Pcca, Propionyl-CoA carboxylase alpha chain, mitochondrial, Rattus norvegicus

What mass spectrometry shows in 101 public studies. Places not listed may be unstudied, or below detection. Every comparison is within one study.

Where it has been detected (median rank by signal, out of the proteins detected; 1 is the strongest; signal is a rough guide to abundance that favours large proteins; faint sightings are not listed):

- left ventricle — no. 160 of 5400 (1 study)
- right atrium — no. 220 of 5700 (1 study)
- right ventricle — no. 170 of 3200 (2 studies)
- left atrium — no. 240 of 5600 (1 study)
- heart left ventricle — no. 200 of 3300 (5 studies, 56 to 320)
- submandibular gland — no. 290 of 4700 (1 study)
- heart ventricle — no. 210 of 2100 (1 study)
- kidney tubules — no. 360 of 5900 (1 study)
- heart — no. 250 of 2100 (14 studies, middle half 160 to 310)
- atrial cardiomyocytes — no. 370 of 4400 (1 study)
- kidney — no. 390 of 4000 (6 studies, 300 to 490)
- neurointermediate lobe of pituitary — no. 550 of 7400 (2 studies, 430 to 670)
- glomerulus — no. 580 of 6200 (1 study)
- liver — no. 460 of 3300 (13 studies, middle half 370 to 530)
- bone marrow mesenchymal stromal cells — no. 720 of 7300 (1 study)
- lateral septum — no. 620 of 3800 (1 study)
- R28 cells — no. 700 of 4200 (1 study)
- cardiomyocyte-neuron co-culture — no. 590 of 2500 (1 study)
- trigeminal ganglion — no. 840 of 4800 (1 study)
- prostate — no. 770 of 3900 (1 study)
- medial prefrontal cortex — no. 840 of 4500 (1 study)
- cardiomyocytes — no. 740 of 3500 (4 studies, 340 to 1400)
- muscle — no. 490 of 1400 (1 study)
- colon — no. 560 of 1800 (1 study)
- Sertoli cells — no. 970 of 4400 (1 study)
- medial amygdala — no. 990 of 4500 (1 study)
- cochlea — no. 670 of 2000 (1 study)
- primary hepatocytes — no. 690 of 2200 (1 study)
- oligodendrocyte precursor cells — no. 890 of 3400 (1 study)
- skeletal muscle — no. 810 of 2600 (2 studies, 660 to 960)
- cerebellum molecular layer — no. 1100 of 5100 (1 study)
- frontal cortex — no. 1200 of 5800 (2 studies, 1100 to 1400)
- NR8383 macrophages — no. 600 of 1300 (1 study)
- cerebellar white matter — no. 1200 of 4900 (1 study)
- hippocampus — no. 1100 of 4400 (9 studies, middle half 1100 to 1200)
- tibialis anterior muscle — no. 440 of 640 (1 study)
- spinal cord — no. 1400 of 5500 (4 studies, 120 to 2100)
- visual cortex — no. 910 of 1900 (1 study)
- NR8383 cells — no. 1300 of 3700 (2 studies, 620 to 1900)
- lung — no. 1600 of 5100 (3 studies, 1400 to 1600)
- cortical neurons — no. 1500 of 4700 (1 study)
- neocortex — no. 1300 of 3300 (1 study)
- nucleus accumbens — no. 1800 of 5900 (2 studies, 730 to 2800)
- plantaris muscle — no. 760 of 1100 (1 study)
- brain — no. 1300 of 3100 (8 studies, middle half 1300 to 1500)
- primitive heart tube — no. 2000 of 7100 (1 study)
- cerebral cortex — no. 1700 of 3900 (1 study)
- testis — no. 1500 of 3000 (4 studies, 1000 to 1900)
- spleen — no. 1500 of 2600 (1 study)
- thymus — no. 2000 of 3800 (1 study)
- spermatocytes — no. 2200 of 4300 (1 study)
- spermatids — no. 2600 of 4200 (1 study)
- heart primordium — no. 3500 of 7200 (1 study)
- cultured neuronal cells — no. 3400 of 6300 (1 study)
- INS-1 cells — no. 3200 of 5000 (1 study)
- INS-1E cells — no. 5400 of 10000 (1 study)

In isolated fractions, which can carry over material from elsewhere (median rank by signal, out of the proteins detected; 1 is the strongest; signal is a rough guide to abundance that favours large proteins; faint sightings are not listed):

- right ventricle, mitochondria — no. 150 of 2500 (1 study)
- heart, mitochondria — no. 120 of 790 (1 study)
- cardiomyocytes, membranes and myofilaments — no. 210 of 1500 (1 study)
- kidney, mitochondria — no. 160 of 810 (1 study)
- liver, microsomes — no. 680 of 5400 (1 study)
- hippocampus, synaptosomes — no. 510 of 2100 (1 study)
- prefrontal cortex, synaptosomes — no. 490 of 1800 (1 study)
- frontal cortex, synaptosomes — no. 1100 of 6700 (1 study)
- hippocampus, synaptoneurosomes — no. 990 of 3800 (1 study)

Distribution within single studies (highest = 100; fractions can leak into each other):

- left ventricle 100, right ventricle 91, right atrium 44, left atrium 39
- heart 100, kidney 47, liver 41, skeletal muscle 18, down to spleen 4
- kidney 100, skeletal muscle 25, lung 14, testis 11
- kidney 100, liver 81, brain 33, testis 20
- microvascular fragment spheroids 100, angiotumoroids 60, tumor cell spheroids 48

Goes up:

- doxorubicin vs saline, in hearts of young Sprague-Dawley rats, males and females pooled: 4.8× (n=6)

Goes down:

- angiotumoroid (tumor cells plus microvascular fragments) vs microvascular fragment spheroid, in angiotumoroids of primary rat breast tumor cells co-cultured with adipose-derived microvascular fragments in low-attachment culture vs spheroids of rat adipose-derived microvascular fragments grown in low-attachment culture: 1.6× (n=4)
- 15 days vs day of myocardial infarction, untreated, in heart tissue of rats: 1.9× (n=3)
- pork protein diet vs casein diet, in liver of male Sprague-Dawley rats: 1.5× (n=10)
- Tbx18 transduction vs GFP transduction, in neonatal rat ventricular myocytes in culture: 1.4× (n=5)

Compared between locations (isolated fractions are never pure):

- brain vs liver, in Rattus norvegicus: 2.5× lower (n=3)
- cardiac fibroblasts vs cardiomyocytes, in Rattus norvegicus: 4.3× lower (n=3)
- kidney vs lung, in Rattus norvegicus: 11× higher (n=8, technical repeats)
- tubules vs glomeruli, after ex vivo perifusion, in Rattus norvegicus: 2.4× higher (n=3)
- left atrium vs left ventricle, in heart tissue of rats: 2.5× lower (n=3)
- liver vs brain, in Rattus norvegicus: 4.8× higher (n=8, technical repeats)
- lung vs kidney, in Rattus norvegicus: 7.9× lower (n=4)
- right atrium vs right ventricle, in heart tissue of rats: 1.9× lower (n=3)
- skeletal muscle vs heart, in Rattus norvegicus: 4.8× lower (n=8, technical repeats)
- leg muscle vs kidney, in Rattus norvegicus: 3.6× lower (n=4)
- testis vs liver, both fresh frozen, in Rattus norvegicus: 3.8× lower (n=4)
- testis vs kidney, in Rattus norvegicus: 8.7× lower (n=4)
- testis vs liver, in Rattus norvegicus: 3.4× lower (n=3)